**Human lymphocyte-rich hepatocellular carcinoma compared with adjacent non-tumour liver in formalin-fixed tissue (1 to 142 of 1705)**

Tumour tissue and neighbouring non-tumour liver were taken from patients with lymphocyte-rich hepatocellular carcinoma and stored as formalin-fixed, paraffin-embedded blocks. Proteins extracted from both were compared by label-free LC-MS/MS. This subtype of liver cancer is defined by a dense lymphocytic infiltrate within the tumour.

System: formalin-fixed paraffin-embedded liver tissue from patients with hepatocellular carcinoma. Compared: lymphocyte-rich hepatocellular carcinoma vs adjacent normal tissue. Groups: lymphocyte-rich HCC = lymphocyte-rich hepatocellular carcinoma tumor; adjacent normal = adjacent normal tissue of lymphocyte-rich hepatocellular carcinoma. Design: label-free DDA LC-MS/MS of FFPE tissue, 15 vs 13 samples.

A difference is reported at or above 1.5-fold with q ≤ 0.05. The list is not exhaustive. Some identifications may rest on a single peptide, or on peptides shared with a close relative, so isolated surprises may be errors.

Of 4137 proteins tested, 826 were higher and 879 lower in “lymphocyte-rich HCC” than in “adjacent normal”.

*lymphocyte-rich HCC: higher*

| Symbol | Protein id | Protein | Factor | Consistent replicates | q |
| --- | --- | --- | --- | --- | --- |
| GPC3 | P51654 | Glypican-3 | 22-fold | 3/3 | 3e-06 |
| MPLKIP | Q8TAP9 | M-phase-specific PLK1-interacting protein | 20-fold | 15/15 | 1e-07 |
| PFKFB2 | O60825 | 6-phosphofructo-2-kinase/fructose-2,6-bisphosphatase 2 | 17-fold | 15/15 | 0.001 |
| NECAP2 | Q9NVZ3 | Adaptin ear-binding coat-associated protein 2 | 14-fold | 15/15 | 3e-13 |
| PTPRCAP | Q14761 | Protein tyrosine phosphatase receptor type C-associated protein | 13-fold | 15/15 | 1e-09 |
| PLSCR4 | Q9NRQ2 | Phospholipid scramblase 4 | 12-fold | 14/15 | 3e-08 |
| LTBP2 | Q14767 | Latent-transforming growth factor beta-binding protein 2 | 10-fold | 15/15 | 4e-07 |
| FKBP10 | Q96AY3 | Peptidyl-prolyl cis-trans isomerase FKBP10 | 10-fold | 15/15 | 1e-07 |
| CAPG | P40121 | Macrophage-capping protein | 10-fold | 15/15 | 1e-12 |
| TNPO1 | Q92973 | Transportin-1 | 10-fold | 15/15 | 6e-09 |
| NUP160 | Q12769 | Nuclear pore complex protein Nup160 | 9-fold | 15/15 | 1e-10 |
| VAV1 | P15498 | Proto-oncogene vav | 8.5-fold | 13/13 | 0.0002 |
| RASAL3 | Q86YV0 | RAS protein activator like-3 | 8.3-fold | 15/15 | 5e-08 |
| MMRN2 | Q9H8L6 | Multimerin-2 | 7.6-fold | 15/15 | 4e-05 |
| LSP1 | P33241 | Lymphocyte-specific protein 1 | 7.5-fold | 15/15 | 1e-09 |
| GBP2 | P32456 | Guanylate-binding protein 2 | 7.5-fold | 15/15 | 4e-08 |
| ATXN2L | Q8WWM7 | Ataxin-2-like protein | 7.5-fold | 15/15 | 6e-09 |
| COL15A1 | P39059 | Collagen alpha-1(XV) chain | 7.1-fold | 14/15 | 0.0001 |
| DDX39A | O00148 | ATP-dependent RNA helicase DDX39A | 7-fold | 15/15 | 9e-10 |
| RIOX1 | Q9H6W3 | Ribosomal oxygenase 1 | 6.9-fold | 15/15 | 4e-09 |
| LARP4B | Q92615 | La-related protein 4B | 6.8-fold | 15/15 | 3e-05 |
| DOCK2 | Q92608 | Dedicator of cytokinesis protein 2 | 6.8-fold | 15/15 | 2e-08 |
| POSTN | Q15063 | Periostin | 6.5-fold | 15/15 | 2e-08 |
| WAS | P42768 | Actin nucleation-promoting factor WAS | 6.2-fold | 15/15 | 9e-08 |
| MYO1G | B0I1T2 | Unconventional myosin-Ig | 6.2-fold | 15/15 | 5e-09 |
| LANCL2 | Q9NS86 | LanC-like protein 2 | 6.1-fold | 13/14 | 7e-05 |
| CD8A | P01732 | T-cell surface glycoprotein CD8 alpha chain | 5.9-fold | 7/8 | 0.004 |
| ARHGAP4 | P98171 | Rho GTPase-activating protein 4 | 5.8-fold | 15/15 | 5e-09 |
| ITGAL | P20701 | Integrin alpha-L | 5.6-fold | 15/15 | 2e-08 |
| RBM3 | P98179 | RNA-binding protein 3 | 5.6-fold | 15/15 | 4e-08 |
| FBLN2 | P98095 | Fibulin-2 | 5.5-fold | 15/15 | 1e-05 |
| CORO1A | P31146 | Coronin-1A | 5.4-fold | 15/15 | 3e-10 |
| GGCT | O75223 | Gamma-glutamylcyclotransferase | 5.3-fold | 15/15 | 7e-09 |
| VCAM1 | P19320 | Vascular cell adhesion protein 1 | 5.2-fold | 14/15 | 8e-08 |
| ATP2A3 | Q93084 | Sarcoplasmic/endoplasmic reticulum calcium ATPase 3 | 5.2-fold | 14/14 | 2e-07 |
| DDX60 | Q8IY21 | Probable ATP-dependent RNA helicase DDX60 | 5.2-fold | 15/15 | 3e-06 |
| FNBP1 | Q96RU3 | Formin-binding protein 1 | 5.2-fold | 15/15 | 2e-05 |
| FMNL1 | O95466 | Formin-like protein 1 | 5.2-fold | 15/15 | 7e-07 |
| RENBP | P51606 | N-acylglucosamine 2-epimerase | 5.1-fold | 14/15 | 6e-07 |
| CNN1 | P51911 | Calponin-1 | 5.1-fold | 15/15 | 5e-05 |
| ACAP1 | Q15027 | Arf-GAP with coiled-coil, ANK repeat and PH domain-containing protein 1 | 5-fold | 15/15 | 7e-09 |
| VRK2 | Q86Y07 | Serine/threonine-protein kinase VRK2 | 5-fold | 12/13 | 0.006 |
| RGS10 | O43665 | Regulator of G-protein signaling 10 | 4.9-fold | 15/15 | 1e-07 |
| IL4I1 | Q96RQ9 | L-amino-acid oxidase | 4.9-fold | 15/15 | 4e-07 |
| LAMB1 | P07942 | Laminin subunit beta-1 | 4.9-fold | 15/15 | 4e-07 |
| ELMO1 | Q92556 | Engulfment and cell motility protein 1 | 4.8-fold | 15/15 | 8e-10 |
| PRPF4 | O43172 | U4/U6 small nuclear ribonucleoprotein Prp4 | 4.7-fold | 15/15 | 4e-09 |
| MYOF | Q9NZM1 | Myoferlin | 4.7-fold | 15/15 | 1e-07 |
| MCM2 | P49736 | DNA replication licensing factor MCM2 | 4.7-fold | 14/15 | 1e-05 |
| NKIRAS1 | Q9NYS0 | NF-kappa-B inhibitor-interacting Ras-like protein 1 | 4.7-fold | 14/14 | 8e-10 |
| OVCA2 | Q8WZ82 | Esterase OVCA2 | 4.6-fold | 14/14 | 3e-06 |
| CDK6 | Q00534 | Cyclin-dependent kinase 6 | 4.5-fold | 15/15 | 3e-05 |
| ITGAX | P20702 | Integrin alpha-X | 4.5-fold | 15/15 | 6e-06 |
| PFKM | P08237 | ATP-dependent 6-phosphofructokinase, muscle type | 4.4-fold | 15/15 | 3e-06 |
| EPPK1 | P58107 | Epiplakin | 4.3-fold | 13/15 | 0.01 |
| LPXN | O60711 | Leupaxin | 4.3-fold | 14/14 | 1e-05 |
| HSPA2 | P54652 | Heat shock-related 70 kDa protein 2 | 4.3-fold | 15/15 | 4e-05 |
| STMN1 | P16949 | Stathmin | 4.2-fold | 15/15 | 2e-08 |
| ATXN10 | Q9UBB4 | Ataxin-10 | 4.2-fold | 14/15 | 1e-06 |
| ARHGAP17 | Q68EM7 | Rho GTPase-activating protein 17 | 4.2-fold | 12/12 | 3e-05 |
| PFKP | Q01813 | ATP-dependent 6-phosphofructokinase, platelet type | 4.2-fold | 15/15 | 4e-07 |
| ARHGEF2 | Q92974 | Rho guanine nucleotide exchange factor 2 | 4.1-fold | 15/15 | 5e-06 |

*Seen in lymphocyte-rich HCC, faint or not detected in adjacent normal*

| Symbol | Protein id | Description | Replicates detected |
| --- | --- | --- | --- |
| NDUFB1 | O75438 | NADH dehydrogenase [ubiquinone] 1 beta subcomplex subunit 1 | 13/15 |
| CYFIP2 | Q96F07 | Cytoplasmic FMR1-interacting protein 2 | 14/15 |
| TSSC4 | Q9Y5U2 | U5 small nuclear ribonucleoprotein TSSC4 | 12/15 |
| XRCC1 | P18887 | DNA repair protein XRCC1 | 15/15 |
| GDAP1 | Q8TB36 | Ganglioside-induced differentiation-associated protein 1 | 14/15 |
| SEL1L | Q9UBV2 | Protein sel-1 homolog 1 | 15/15 |
| DNMT1 | P26358 | DNA (cytosine-5)-methyltransferase 1 | 14/15 |
| TRAF6 | Q9Y4K3 | TNF receptor-associated factor 6 | 13/15 |
| MEPCE | Q7L2J0 | 7SK snRNA methylphosphate capping enzyme | 12/15 |

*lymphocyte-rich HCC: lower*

| Symbol | Accession | Protein | Factor | Consistent replicates | q |
| --- | --- | --- | --- | --- | --- |
| IGF2BP3 | O00425 | Insulin-like growth factor 2 mRNA-binding protein 3 | 17-fold | 14/14 | 2e-05 |
| RPUSD2 | Q8IZ73 | Pseudouridylate synthase RPUSD2 | 13-fold | 8/8 | 4e-09 |
| FAM210B | Q96KR6 | Protein FAM210B, mitochondrial | 9.4-fold | 15/15 | 2e-07 |
| FCGBP | Q9Y6R7 | IgGFc-binding protein | 9.4-fold | 13/13 | 4e-16 |
| GSTM5 | P46439 | Glutathione S-transferase Mu 5 | 8.9-fold | 11/15 | 0.02 |
| GYG2 | O15488 | Glycogenin-2 | 8.1-fold | 15/15 | 3e-06 |
| ENO3 | P13929 | Beta-enolase | 8-fold | 14/14 | 2e-06 |
| PNKP | Q96T60 | Bifunctional polynucleotide phosphatase/kinase | 7.3-fold | 11/11 | 2e-06 |
| GOLM1 | Q8NBJ4 | Golgi membrane protein 1 | 7.1-fold | 12/12 | 1e-07 |
| ABCB11 | O95342 | Bile salt export pump | 6.9-fold | 15/15 | 2e-07 |
| SOWAHC | Q53LP3 | Ankyrin repeat domain-containing protein SOWAHC | 6.4-fold | 14/14 | 2e-10 |
| MAPK13 | O15264 | Mitogen-activated protein kinase 13 | 5.9-fold | 8/9 | 0.0004 |
| BBOX1 | O75936 | Gamma-butyrobetaine dioxygenase | 5.6-fold | 15/15 | 5e-05 |
| RPL19 | P84098 | Large ribosomal subunit protein eL19 | 5.1-fold | 8/8 | 4e-05 |
| PID1 | Q7Z2X4 | PTB-containing, cubilin and LRP1-interacting protein | 5.1-fold | 10/10 | 1e-07 |
| RDH10 | Q8IZV5 | Retinol dehydrogenase 10 | 4.8-fold | 15/15 | 4e-08 |
| HECTD1 | Q9ULT8 | E3 ubiquitin-protein ligase HECTD1 | 4.8-fold | 15/15 | 2e-07 |
| ACOT13 | Q9NPJ3 | Acyl-coenzyme A thioesterase 13 | 4.8-fold | 15/15 | 0.001 |
| CTH | P32929 | Cystathionine gamma-lyase | 4.7-fold | 15/15 | 2e-06 |
| NDUFAF4 | Q9P032 | NADH dehydrogenase [ubiquinone] 1 alpha subcomplex assembly factor 4 | 4.7-fold | 7/7 | 3e-05 |
| AZU1 | P20160 | Azurocidin | 4.5-fold | 7/7 | 0.0005 |
| HPD | P32754 | 4-hydroxyphenylpyruvate dioxygenase | 4.3-fold | 15/15 | 0.0003 |
| MTHFD1L | Q6UB35 | Monofunctional C1-tetrahydrofolate synthase, mitochondrial | 4.3-fold | 5/5 | 0.03 |
| BCL2L13 | Q9BXK5 | Bcl-2-like protein 13 | 4.2-fold | 15/15 | 2e-07 |
| UROC1 | Q96N76 | Urocanate hydratase | 4.1-fold | 15/15 | 9e-06 |
| PFKFB1 | P16118 | 6-phosphofructo-2-kinase/fructose-2,6-bisphosphatase 1 | 4.1-fold | 15/15 | 7e-07 |
| AASS | Q9UDR5 | Alpha-aminoadipic semialdehyde synthase, mitochondrial | 4.1-fold | 15/15 | 4e-06 |
| CYP4F12 | Q9HCS2 | Cytochrome P450 4F12 | 4-fold | 15/15 | 6e-06 |
| TMEM53 | Q6P2H8 | Transmembrane protein 53 | 3.9-fold | 15/15 | 8e-08 |
| WDR26 | Q9H7D7 | WD repeat-containing protein 26 | 3.8-fold | 15/15 | 2e-06 |
| SUCLG1 | P53597 | Succinate--CoA ligase [ADP/GDP-forming] subunit alpha, mitochondrial | 3.8-fold | 15/15 | 4e-05 |
| GPD1 | P21695 | Glycerol-3-phosphate dehydrogenase [NAD(+)], cytoplasmic | 3.8-fold | 15/15 | 8e-06 |
| SDS | P20132 | L-serine dehydratase/L-threonine deaminase | 3.7-fold | 13/15 | 0.001 |
| NGDN | Q8NEJ9 | Neuroguidin | 3.7-fold | 15/15 | 8e-05 |
| HGD | Q93099 | Homogentisate 1,2-dioxygenase | 3.6-fold | 15/15 | 2e-07 |
| GSTA2 | P09210 | Glutathione S-transferase A2 | 3.6-fold | 8/11 | 0.007 |
| ABCC6 | O95255 | ATP-binding cassette sub-family C member 6 | 3.6-fold | 14/14 | 2e-08 |
| GLTPD2 | A6NH11 | Glycolipid transfer protein domain-containing protein 2 | 3.6-fold | 7/8 | 0.04 |
| PSMB5 | P28074 | Proteasome subunit beta type-5 | 3.6-fold | 15/15 | 1e-06 |
| ASPG | Q86U10 | 60 kDa lysophospholipase | 3.6-fold | 13/14 | 7e-05 |
| SULT1B1 | O43704 | Sulfotransferase 1B1 | 3.6-fold | 15/15 | 5e-05 |
| AKR1D1 | P51857 | Aldo-keto reductase family 1 member D1 | 3.6-fold | 15/15 | 0.0006 |
| NT5E | P21589 | 5'-nucleotidase | 3.6-fold | 15/15 | 3e-07 |
| ENPP1 | P22413 | Ectonucleotide pyrophosphatase/phosphodiesterase family member 1 | 3.5-fold | 15/15 | 5e-06 |
| BHMT | Q93088 | Betaine--homocysteine S-methyltransferase 1 | 3.5-fold | 15/15 | 3e-05 |
| GYS2 | P54840 | Glycogen [starch] synthase, liver | 3.5-fold | 15/15 | 3e-05 |
| AGMO | Q6ZNB7 | Alkylglycerol monooxygenase | 3.5-fold | 15/15 | 0.0001 |
| ACSM3 | Q53FZ2 | Acyl-coenzyme A synthetase ACSM3, mitochondrial | 3.5-fold | 15/15 | 7e-05 |
| EEF1A2 | Q05639 | Elongation factor 1-alpha 2 | 3.4-fold | 15/15 | 1e-05 |
| PAH | P00439 | Phenylalanine-4-hydroxylase | 3.4-fold | 15/15 | 0.0003 |
| MRPL27 | Q9P0M9 | Large ribosomal subunit protein bL27m | 3.4-fold | 15/15 | 6e-09 |
| UBXN4 | Q92575 | UBX domain-containing protein 4 | 3.4-fold | 11/11 | 2e-06 |
| DAP3 | P51398 | Small ribosomal subunit protein mS29 | 3.4-fold | 15/15 | 0.02 |
| GLYAT | Q6IB77 | Glycine N-acyltransferase | 3.4-fold | 15/15 | 0.0003 |
| SMPDL3A | Q92484 | Cyclic GMP-AMP phosphodiesterase SMPDL3A | 3.3-fold | 6/6 | 6e-05 |
| GBA3 | Q9H227 | Cytosolic beta-glucosidase | 3.3-fold | 13/15 | 0.008 |
| NUDT2 | P50583 | Bis(5'-nucleosyl)-tetraphosphatase [asymmetrical] | 3.3-fold | 10/10 | 2e-06 |
| TKFC | Q3LXA3 | Triokinase/FMN cyclase | 3.3-fold | 14/15 | 5e-05 |
| PRODH | O43272 | Proline dehydrogenase 1, mitochondrial | 3.3-fold | 8/8 | 0.0008 |
| DCAKD | Q8WVC6 | Dephospho-CoA kinase domain-containing protein | 3.3-fold | 15/15 | 2e-07 |
| CYP8B1 | Q9UNU6 | 7-alpha-hydroxycholest-4-en-3-one 12-alpha-hydroxylase | 3.3-fold | 15/15 | 0.001 |
| ASS1 | P00966 | Argininosuccinate synthase | 3.3-fold | 15/15 | 6e-05 |

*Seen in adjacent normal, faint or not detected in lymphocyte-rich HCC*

| Symbol | Accession | Name | Replicates detected |
| --- | --- | --- | --- |
| MAP2K4 | P45985 | Dual specificity mitogen-activated protein kinase kinase 4 | 13/13 |
| MIA3 | Q5JRA6 | Transport and Golgi organization protein 1 homolog | 11/13 |
| MUC5B | Q9HC84 | Mucin-5B | 11/13 |
| TMCO1 | Q9UM00 | Calcium load-activated calcium channel | 12/13 |
| TRIOBP | Q9H2D6 | TRIO and F-actin-binding protein | 11/13 |
| PLIN1 | O60240 | Perilipin-1 | 13/13 |
| TTPAL | Q9BTX7 | Alpha-tocopherol transfer protein-like | 11/13 |
| CLPTM1L | Q96KA5 | Lipid scramblase CLPTM1L | 12/13 |
| ABHD5 | Q8WTS1 | 1-acylglycerol-3-phosphate O-acyltransferase ABHD5 | 11/13 |

Glypican-3, an established marker of hepatocellular carcinoma, is among the largest increases. Leukocyte proteins such as LSP1, DOCK2, WAS, VAV1, MYO1G and CD8A also rise, reflecting the lymphocytic infiltrate rather than changes inside tumour cells. Hepatocyte functions fall, including the bile salt export pump, gamma-butyrobetaine dioxygenase, 4-hydroxyphenylpyruvate dioxygenase and urocanate hydratase.